== Homo sapiens MT1A Metallothionein-1A [P04731] ==

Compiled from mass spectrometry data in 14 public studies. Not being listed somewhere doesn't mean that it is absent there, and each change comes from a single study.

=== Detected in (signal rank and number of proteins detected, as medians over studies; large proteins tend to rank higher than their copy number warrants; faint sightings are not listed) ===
  intestinal organoid monolayers (Homo sapiens with microbial community)	no. 1900 of 6300 (1 study)
  HaCaT cells	no. 2000 of 5800 (1 study)
  HaCaT cells (Homo sapiens with Human alphaherpesvirus 1)	no. 2100 of 5800 (1 study)
  fibroblasts (Homo sapiens with human cytomegalovirus)	no. 3000 of 6600 (1 study)
  intestinal organoid monolayers	no. 3900 of 6300 (1 study)
  MIA PaCa-2 cells	no. 4100 of 6100 (1 study)
  cholangiocytes	no. 4700 of 7500 (1 study)
  cultured breast cell line	no. 4600 of 6900 (1 study)

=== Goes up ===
  elesclomol with CuCl2 vs vehicle (DMSO) — human HT-1080 fibrosarcoma cells — 1.6× (n=3)
  JPH203 plus MK-2206 vs JPH203 alone — human MIA PaCa-2 pancreatic cancer cells — 1.4× (n=3)
  100 mM ethanol for 48 h vs untreated — human VL-17A cells (HepG2 derivative overexpressing alcohol dehydrogenase and CYP2E1) — 1.9× (n=5)

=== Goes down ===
  FBL knockdown vs scrambled control, 96 h — cultured human cells — 3.5× (n=3)
  JPH203 vs untreated — human MIA PaCa-2 pancreatic cancer cells — 1.7× (n=3)
  RMC-7977 (168 h) vs DMSO — human PANC-1 pancreatic cancer cells — 4.2× (n=3)
  sotorasib (3 days) vs DMSO — human pancreatic ductal adenocarcinoma cells — 1.9× (n=3)
  hypoxia vs normoxia, both at pH 7.4 — human SW1222 colorectal cancer cells — 4× (n=3)
  Pladienolide B (1.5 nM, 48 h) vs untreated — human SW620 colorectal adenocarcinoma cells — 1.5× (n=3)